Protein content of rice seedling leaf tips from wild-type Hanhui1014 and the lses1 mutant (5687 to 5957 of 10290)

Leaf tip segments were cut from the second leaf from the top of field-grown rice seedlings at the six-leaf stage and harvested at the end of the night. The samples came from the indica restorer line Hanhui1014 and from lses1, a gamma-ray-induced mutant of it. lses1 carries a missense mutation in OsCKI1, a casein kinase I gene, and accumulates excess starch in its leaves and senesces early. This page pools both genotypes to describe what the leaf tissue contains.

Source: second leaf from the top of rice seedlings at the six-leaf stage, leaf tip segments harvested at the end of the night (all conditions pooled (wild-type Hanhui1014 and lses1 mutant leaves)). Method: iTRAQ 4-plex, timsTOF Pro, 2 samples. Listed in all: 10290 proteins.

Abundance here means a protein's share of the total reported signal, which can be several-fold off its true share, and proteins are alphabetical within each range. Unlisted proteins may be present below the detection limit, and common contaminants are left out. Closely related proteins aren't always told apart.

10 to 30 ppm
24K23.23 (Putative amylogenin)
49D11.15 (Ethylene-responsive protein-like)
A0A0E0FFN1 (Plastocyanin-like domain-containing protein)
A0A0E0FHW6 (Uncharacterized protein)
A0A0E0FJY2 (Cysteine proteinase inhibitor)
A0A0E0FJY3 (Cysteine proteinase inhibitor)
A0A0E0FNN6 (Uncharacterized protein)
A0A0E0FPI3 (Uncharacterized protein)
A0A0E0FQ01 (Glycosyltransferase)
A0A0E0FS71 (Ras-related protein Rab7)
A0A0E0FS72 (Ras-related protein Rab7)
A0A0E0FS73 (Ras-related protein Rab7)
A0A0E0FUG7 (Peptidase C14 caspase domain-containing protein)
A0A0E0FXS0 (2Fe-2S ferredoxin-type domain-containing protein)
A0A0E0FZA4 (Uncharacterized protein)
A0A0E0G0V0 (DNA damage-binding protein 1)
A0A0E0G229 (choline-phosphate cytidylyltransferase)
A0A0E0G429 (FAD-binding PCMH-type domain-containing protein)
A0A0E0G5N5 (CRAL-TRIO domain-containing protein)
A0A0E0G9P2 (Mitochondrial proton/calcium exchanger protein)
A0A0E0GAD8 (STI1 domain-containing protein)
A0A0E0GAQ4 (Pyruvate dehydrogenase E1 component subunit beta)
A0A0E0GAT8 (UDP-glucose:glycoprotein glucosyltransferase)
A0A0E0GBE0 (2-C-methyl-D-erythritol 2 4-cyclodiphosphate synthase)
A0A0E0GBY3 (UspA domain-containing protein)
A0A0E0GC76 (Non-haem dioxygenase N-terminal domain-containing protein)
A0A0E0GE34 (Transmembrane 9 superfamily member)
A0A0E0GES1 (GST C-terminal domain-containing protein)
A0A0E0GES2 (GST C-terminal domain-containing protein)
A0A0E0GGB5 (Vitamin K epoxide reductase domain-containing protein)
A0A0E0GGE2 (glutathione transferase)
A0A0E0GJP3 (SEC7 domain-containing protein)
A0A0E0GK82 (Vacuolar protein sorting-associated protein 9A)
A0A0E0GKL9 (MICOS complex subunit MIC60)
A0A0E0GKM0 (MICOS complex subunit MIC60)
A0A0E0GS23 (Uncharacterized protein)
A0A0E0GS24 (Nitrate transporter)
A0A0E0GS26 (Major facilitator superfamily (MFS) profile domain-containing protein)
A0A0E0GUN6 (MD-2-related lipid-recognition domain-containing protein)
A0A0E0H784 (Oryzain beta chain)
A0A0E0H7J5 (DUF3700 domain-containing protein)
A0A0E0HAF6 (Uncharacterized protein)
A0A0E0HC64 (Cytochrome c domain-containing protein)
A0A0E0HGL1 (Oryzain alpha chain)
A0A0E0HHR1 (VIP1 protein)
A0A0E0HIN0 (DUF3143 domain-containing protein)
A0A0E0HJA9 (Bacterial Ig-like domain-containing protein)
A0A0E0HKS5 (NAD(+) diphosphatase)
A0A0E0HRB7 (alpha-glucan, water dikinase)
A0A0E0HSK6 (T-complex protein 1 subunit epsilon)
A0A0E0HSQ9 (Transmembrane 9 superfamily member)
A0A0E0HUD0 (GDP-L-fucose synthase)
A0A0E0HW76 (Phospholipase A-2-activating protein)
A0A0E0I075 (acetylornithine transaminase)
A0A0E0I076 (acetylornithine transaminase)
A0A0E0I182 (Protein DETOXIFICATION)
A0A0E0I1R8 (glucan endo-1,3-beta-D-glucosidase)
A0A0E0I1R9 (glucan endo-1,3-beta-D-glucosidase)
A0A0E0I3T2 (UspA domain-containing protein)
A0A0E0I4B0 (ATP-dependent Clp protease proteolytic subunit)
A0A0E0I542 (Structural constituent of ribosome)
A0A0E0I6L3 (60S acidic ribosomal protein P1)
A0A0E0IDH7 (RRM domain-containing protein)
A0A0E0IHM7 (Glucose-1-phosphate adenylyltransferase)
A0A0E0IMQ4 (Rhodanese domain-containing protein)
A0A0E0IPQ8 (Uncharacterized protein)
A0A0E0IPQ9 (Uncharacterized protein)
A0A0E0IQW6 (EGF-like calcium-binding domain-containing protein)
A0A0E0IS37 (acylaminoacyl-peptidase)
A0A0E0IVC7 (Post-GPI attachment to proteins factor 3)
A0A0E0IWV3 (Uncharacterized protein)
A0A0E0IY83 (Serine/threonine-protein phosphatase)
A0A0E0J0K8 (GUN4-like domain-containing protein)
A0A0E0J2V8 (PNPLA domain-containing protein)
A0A0E0J6G2 (2-isopropylmalate synthase)
A0A0E0J7A2 (Sodium/metabolite cotransporter BASS1, chloroplastic)
A0A0E0J8D3 (adenylate kinase)
A0A0E0JAN0 (Uncharacterized protein)
A0A0E0JC32 (Phosphoribulokinase/uridine kinase domain-containing protein)
A0A0E0JCK1 (Serine/threonine-protein phosphatase)
A0A0E0JCK2 (Serine/threonine-protein phosphatase)
A0A0E0JCR4 (Thaumatin-like protein)
A0A218KL54 (1-aminocyclopropane-1-carboxylate oxidase)
ABAR9 (ABA receptor 9)
ADK-A (Adenylate kinase 3)
AGPsma (Glucose-1-phosphate adenylyltransferase)
amy (Amylogenin)
B1046G12.28 (Os01g0198900 protein)
B7SDH2 (Thaumatin-like protein)
BSL2 (Serine/threonine-protein phosphatase BSL2 homolog)
GEP2 (Guanine nucleotide-exchange protein GEP2)
H0801D08.15 (H0801D08.15 protein)
HSP81-3 (Heat shock protein 81-3)
ISPF (2-C-methyl-D-erythritol 2,4-cyclodiphosphate synthase, chloroplastic)
LOC_Os03g04240 (Glutathione S-transferase GSTF15)
LOC_Os03g14260 (Os03g0246800 protein)
LOC_Os06g44270.1 (Synthase)
LOC_Os10g20630 (Os10g0346600 protein)
LOC_Os11g17480 (Dienelactone hydrolase family putative)
LOC_Os11g41160 (Os11g0629500 protein)
LOC_Os12g40880 (Os12g0601200 protein)
LOC_Os12g43430 (Os12g0629700 protein)
LPR2 (Multicopper oxidase LPR1 homolog 2)
NAP1;1 (Nucleosome assembly protein 1;1)
OJ1041F02.10 (VPS9 domain-containing protein)
OJ1111_H02.19-1 (Os08g0483200 protein)
Os01g0270100 (Cysteine proteinase inhibitor)
Os01g0585300 (Os01g0585300 protein)
Os01g0638600 (Glycosyltransferase)
Os01g0714900 (Os01g0714900 protein)
Os01g0799900 (Os01g0799900 protein)
Os01g0964900 (Os01g0964900 protein)
Os02g0173500 (Os02g0173500 protein)
Os02g0608400 (Os02g0608400 protein)
Os02g0644100 (Os02g0644100 protein)
Os02g0797700 (Transmembrane 9 superfamily member)
Os02g0804400 (Os02g0804400 protein)
Os03g0131500 (Expressed protein)
Os03g0189600 (Os03g0189600 protein)
Os03g0645100 (Pyruvate dehydrogenase E1 component subunit beta-4, chloroplastic)
Os03g0704000 (Os03g0704000 protein)
Os03g0788200 (ML domain protein putative expressed)
Os03g0807500 (Os03g0807500 protein)
Os04g0525600 (ATP-dependent Clp protease proteolytic subunit)
Os04g0636600 (OSJNBb0034I13.6 protein)
Os04g0640700 (OSJNBb0079B02.3 protein)
Os04g0670200 (Oryzain beta chain)
Os04g0679400 (Os04g0679400 protein)
Os05g0301700 (Os05g0301700 protein)
Os05g0508300 (Os05g0508300 protein)
Os05g0569200 (Os05g0569200 protein)
Os05g0594500 (Os05g0594500 protein)
Os06g0472200 (Os06g0472200 protein)
Os06g0652400 (Probable GDP-L-fucose synthase 1)
Os07g0123700 (Os07g0123700 protein)
Os07g0187700 (Os07g0187700 protein)
Os07g0502200 (Protein DETOXIFICATION)
Os08g0116500 (Os08g0116500 protein)
Os08g0176100 (Os08g0176100 protein)
Os08g0433300 (Os08g0433300 protein)
Os08g0488800 (Os08g0488800 protein)
Os09g0482400 (Heat shock protein)
Os10g0109300 (Peroxidase)
Os10g0495300 (Os10g0495300 protein)
Os10g0524100 (Post-GPI attachment to proteins factor 3)
Os10g0579300 (NADH dehydrogenase [ubiquinone] 1 alpha subcomplex subunit 12)
Os11g0142500 (2-isopropylmalate synthase B putative expressed)
Os11g0267000 (GUN4 putative)
Os11g0532750 (Os11g0532750 protein)
Os12g0498800 (Expressed protein)
Os12g0617900 (Serine/threonine-protein phosphatase)
OSIGBa0138H21-OSIGBa0138E01.14 (OSIGBa0138H21-OSIGBa0138E01.14 protein)
OSIGBa0153E02-OSIGBa0093I20.20 (ATP-dependent Clp protease proteolytic subunit)
OsI_00218 (Uncharacterized protein)
OsI_00777 (Uncharacterized protein)
OsI_02598 (Uncharacterized protein)
OsI_02992 (peptide deformylase)
OsI_03006 (Glycosyltransferase)
OsI_03499 (Ras-related protein Rab7)
OsI_03774 (Single-stranded DNA binding protein Ssb-like OB fold domain-containing protein)
OsI_03895 (Uncharacterized protein)
OsI_04778 (Large ribosomal subunit protein uL18 C-terminal eukaryotes domain-containing protein)
OsI_05330 (Uncharacterized protein)
OsI_05475 (Ferredoxin--NADP reductase, leaf isozyme 2, chloroplastic)
OsI_05771 (Uncharacterized protein)
OsI_06041 (choline-phosphate cytidylyltransferase)
OsI_06980 (CRAL-TRIO domain-containing protein)
OsI_08008 (Mitochondrial proton/calcium exchanger protein)
OsI_08254 (STI1 domain-containing protein)
OsI_08377 (UDP-glucose:glycoprotein glucosyltransferase)
OsI_08475 (2-C-methyl-D-erythritol 2 4-cyclodiphosphate synthase)
OsI_08635 (UspA domain-containing protein)
OsI_08703 (Uncharacterized protein)
OsI_09336 (Uncharacterized protein)
OsI_09418 (GST C-terminal domain-containing protein)
OsI_09860 (Vitamin K epoxide reductase domain-containing protein)
OsI_09891 (glutathione transferase)
OsI_10738 (SEC7 domain-containing protein)
OsI_12799 (pyruvate dehydrogenase (acetyl-transferring))
OsI_13072 (Uncharacterized protein)
OsI_13818 (MD-2-related lipid-recognition domain-containing protein)
OsI_13993 (Phytocyanin domain-containing protein)
OsI_16707 (ATP-dependent Clp protease proteolytic subunit)
OsI_17588 (MICOS complex subunit MIC60)
OsI_17615 (Fibronectin type III-like domain-containing protein)
OsI_17769 (UDP-arabinopyranose mutase)
OsI_17862 (Oryzain beta chain)
OsI_17940 (DUF3700 domain-containing protein)
OsI_18722 (Uncharacterized protein)
OsI_18984 (NmrA-like domain-containing protein)
OsI_19367 (Cytochrome c domain-containing protein)
OsI_20560 (Uncharacterized protein)
OsI_20861 (VIP1 protein)
OsI_21036 (Uncharacterized protein)
OsI_21230 (Bacterial Ig-like domain-containing protein)
OsI_23414 (Transmembrane 9 superfamily member)
OsI_23938 (GDP-L-fucose synthase)
OsI_24733 (Phospholipase A-2-activating protein)
OsI_25181 (Uncharacterized protein)
OsI_26122 (Protein DETOXIFICATION)
OsI_26155 (glucan endo-1,3-beta-D-glucosidase)
OsI_27168 (Uncharacterized protein)
OsI_27602 (60S acidic ribosomal protein P1)
OsI_28170 (Obg-like ATPase 1)
OsI_29337 (Uncharacterized protein)
OsI_29641 (RRM domain-containing protein)
OsI_29686 (Uncharacterized protein)
OsI_32528 (Peroxidase)
OsI_34170 (BRO1 domain-containing protein)
OsI_34379 (Post-GPI attachment to proteins factor 3)
OsI_34572 (Uncharacterized protein)
OsI_34784 (Glycerol-3-phosphate acyltransferase chloroplastic)
OsI_34794 (NADH dehydrogenase [ubiquinone] 1 alpha subcomplex subunit 12)
OsI_35751 (GUN4-like domain-containing protein)
OsI_36427 (Patatin)
OsI_37905 (adenylate kinase)
OsI_38670 (UspA domain-containing protein)
OsI_38931 (adenine phosphoribosyltransferase)
OsI_39000 (Phosphoribulokinase/uridine kinase domain-containing protein)
OsI_39138 (Serine/threonine-protein phosphatase)
OsI_39215 (Thaumatin-like protein)
OSJNBa0004L11.5 (30S ribosomal protein S13 putative expressed)
OSJNBa0026E05.6 (Putative splicing factor 3b subunit 3 130kDa)
OSJNBa0035H01.8 (Glycerol-3-phosphate acyltransferase chloroplastic)
OSJNBa0038O10.7 (ATP-dependent Clp protease proteolytic subunit)
OSJNBa0041P03.2 (Hydroxyproline-rich glycoprotein family protein putative expressed)
OSJNBa0057M23.139 (Putative phospholipase A2 activating protein)
OSJNBa0062E01.3 (Transmembrane 9 superfamily member)
OSJNBa0069D17.1 (OSJNBa0069D17.1 protein)
OSJNBb0024N19.9 (Nitrate transporter putative)
OsJ_00214 (Plastocyanin-like domain-containing protein)
OsJ_01243 (Cysteine proteinase inhibitor)
OsJ_02752 (Peptide deformylase)
OsJ_03768 (Phosphoglycerate kinase)
OsJ_05303 (Uncharacterized protein)
OsJ_05570 (choline-phosphate cytidylyltransferase)
OsJ_06446 (Uncharacterized protein)
OsJ_07470 (Mitochondrial proton/calcium exchanger protein)
OsJ_07704 (STI1 domain-containing protein)
OsJ_07932 (2-C-methyl-D-erythritol 2 4-cyclodiphosphate synthase)
OsJ_08732 (Transmembrane 9 superfamily member)
OsJ_10127 (SEC7 domain-containing protein)
OsJ_12153 (Uncharacterized protein)
OsJ_12876 (MD-2-related lipid-recognition domain-containing protein)
OsJ_13039 (Phytocyanin domain-containing protein)
OsJ_16326 (MICOS complex subunit MIC60)
OsJ_16492 (UDP-arabinopyranose mutase)
OsJ_17962 (Cytochrome c domain-containing protein)
OsJ_19771 (Bacterial Ig-like domain-containing protein)
OsJ_21738 (Transmembrane 9 superfamily member)
OsJ_23379 (Uncharacterized protein)
OsJ_24361 (Protein DETOXIFICATION)
OsJ_32587 (Glycerol-3-phosphate acyltransferase chloroplastic)
OsJ_34518 (phosphoserine phosphatase)
OsJ_36177 (Uncharacterized protein)
OsRPT4 (26S proteasome regulatory particle triple-A ATPase subunit4)
P0047B07.113 (Os07g0656700 protein)
P0409B11.21-1 (Os07g0510200 protein)
P0409B11.21-2 (Os07g0510200 protein)
P0458E05.12 (Mitochondrial carrier protein-like)
P0461B08.3 (Putative UDP-glucose:glycoprotein glucosyltransferase)
PDF1B (Peptide deformylase 1B, chloroplastic)
PP2A3 (Serine/threonine-protein phosphatase PP2A-3 catalytic subunit)
PRMT5 (Protein arginine N-methyltransferase 5)
prx125 (Peroxidase)
PYL10 (Abscisic acid receptor PYL10)
RPG2 (RGP2 protein)
RPL5B (Large ribosomal subunit protein uL18y)
UAM2 (Probable inactive UDP-arabinopyranose mutase 2)
VPS9A (Vacuolar protein sorting-associated protein 9A)
YCHF1 (Obg-like ATPase 1)